== Latexin (Lxn), Rattus norvegicus ==

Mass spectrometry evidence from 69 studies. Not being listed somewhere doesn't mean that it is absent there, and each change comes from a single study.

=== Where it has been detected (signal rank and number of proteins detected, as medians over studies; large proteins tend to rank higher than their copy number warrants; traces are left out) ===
trigeminal ganglion | #280 of 4800 (1 study)
intestinal fluid | #98 of 480 (1 study)
cerebellum molecular layer | #430 of 5100 (1 study)
cerebellar white matter | #450 of 4900 (1 study)
spinal cord | #700 of 5500 (4 studies, 220 to 1600)
cerebral cortex | #630 of 3900 (1 study)
lung | #730 of 5100 (3 studies, 660 to 990)
cultured neuronal cells | #920 of 6300 (1 study)
astrocytes | #870 of 3700 (1 study)
bone marrow mesenchymal stromal cells | #1300 of 7300 (1 study)
spinal dorsal horn | #690 of 1700 (1 study)
lateral septum | #1100 of 3800 (1 study)
submandibular gland | #1300 of 4700 (1 study)
NR8383 cells | #1500 of 6000 (1 study)
hippocampus | #1200 of 4200 (10 studies, middle half 910 to 1500)
INS-1E cells | #1500 of 6300 (2 studies, 1300 to 1700)
brain | #1100 of 3000 (8 studies, middle half 890 to 1200)
cortical neurons | #1400 of 4700 (1 study)
cochlea | #910 of 2000 (1 study)
frontal cortex | #1600 of 5800 (2 studies, 1500 to 1600)
oligodendrocyte precursor cells | #1300 of 3400 (1 study)
PC12 cells | #1400 of 3600 (3 studies, 990 to 2500)
neocortex | #1400 of 3300 (1 study)
spleen | #1300 of 2600 (1 study)
skeletal muscle | #1500 of 3400 (1 study)
visual cortex | #1100 of 1900 (1 study)
thymus | #1600 of 3800 (1 study)
cardiac fibroblasts | #1600 of 2800 (1 study)
nucleus accumbens | #2300 of 5900 (2 studies, 1500 to 3200)
heart left ventricle | #1700 of 3000 (2 studies, 1500 to 1900)
INS-1 832/13 cells | #1800 of 3200 (1 study)
medial amygdala | #2200 of 4500 (1 study)
cardiomyocyte-neuron co-culture | #1600 of 2500 (1 study)
ovary | #1600 of 2400 (1 study)
INS-1 cells | #2400 of 5000 (1 study)
cardiomyocytes | #2400 of 4700 (2 studies, 2200 to 2600)
glomerulus | #2800 of 6200 (1 study)
kidney | #3300 of 7300 (3 studies, 2800 to 4200)
neurointermediate lobe of pituitary | #3400 of 7400 (2 studies, 2400 to 4400)
left atrium | #3100 of 5600 (1 study)
medial prefrontal cortex | #2800 of 4500 (1 study)
right atrium | #3200 of 5700 (1 study)
right ventricle | #3300 of 5300 (1 study)
left ventricle | #3300 of 5400 (1 study)
heart | #3800 of 6400 (3 studies, 3000 to 4200)
kidney tubules | #3900 of 5900 (1 study)

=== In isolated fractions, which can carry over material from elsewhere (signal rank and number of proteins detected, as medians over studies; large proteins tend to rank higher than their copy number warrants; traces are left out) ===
cultured neuronal cells, culture medium | #470 of 2900 (1 study)
hippocampus, synaptoneurosomes | #560 of 3800 (1 study)
INS-1E cells, cytoplasm | #770 of 6800 (1 study)
frontal cortex, synaptosomes | #2000 of 6700 (1 study)

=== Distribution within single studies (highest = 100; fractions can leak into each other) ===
lung 100, brain 99, spleen 31, heart 9, down to testis 4
lung 100, skeletal muscle 36, kidney 16, testis 7
tumor cell spheroids 100, angiotumoroids 23, microvascular fragment spheroids 21
fractions of INS-1E cells: cytoplasm 100, whole 28, membranes 2, nucleus 1

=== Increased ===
neonatal rat ventricular myocytes in culture | Tbx18 transduction vs GFP transduction | 1.7-fold (n=5)

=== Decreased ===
angiotumoroids of primary rat breast tumor cells co-cultured with adipose-derived microvascular fragments in low-attachment culture vs spheroids of primary rat breast tumor cells grown in low-attachment culture | angiotumoroid (tumor cells plus microvascular fragments) vs tumor cell spheroid | 3.3-fold (n=4)

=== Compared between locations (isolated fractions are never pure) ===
Rattus norvegicus | brain vs liver | quantified only in brain (n=3)
Rattus norvegicus | cardiac fibroblasts vs cardiomyocytes | 1.9-fold higher (n=3)
femoral bone tissue of rats | defect callus with scaffold vs contralateral bone, non-diabetic rats, 21 days | 1.6-fold higher (n=4)
Rattus norvegicus INS-1E cells | cytoplasm vs total lysate | 2.6-fold higher (n=3)
Rattus norvegicus INS-1E cells | membrane fraction vs total lysate | 19-fold lower (n=3)
Rattus norvegicus INS-1E cells | nucleus vs total lysate | 26-fold lower (n=3)
Rattus norvegicus | kidney vs lung | 11-fold lower (n=8, technical repeats)
Rattus norvegicus | lung vs kidney | 5.8-fold higher (n=4)
Rattus norvegicus | leg muscle vs kidney | 2.4-fold higher (n=4)